DDX39B Spliceosome RNA helicase DDX39B in Equus caballus

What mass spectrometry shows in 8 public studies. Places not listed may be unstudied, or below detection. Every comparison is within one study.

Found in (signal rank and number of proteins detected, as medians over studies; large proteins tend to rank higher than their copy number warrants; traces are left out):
  endometrium | no. 100 of 2000 (1 study)
  synovial fluid | no. 180 of 670 (1 study)
  articular cartilage | no. 420 of 3000 (1 study)
  superficial digital flexor tendon | no. 530 of 4600 (1 study)
  myofibroblasts | no. 480 of 3200 (1 study)
  common digital extensor tendon | no. 530 of 3800 (1 study)
  deep digital flexor tendon | no. 610 of 3900 (1 study)
  right ventricle | no. 890 of 4600 (1 study)
  right atrium | no. 1200 of 3900 (2 studies, 900 to 1600)
  left ventricle | no. 1300 of 3600 (2 studies, 1000 to 1600)
  left atrium | no. 1400 of 3100 (3 studies, 940 to 1600)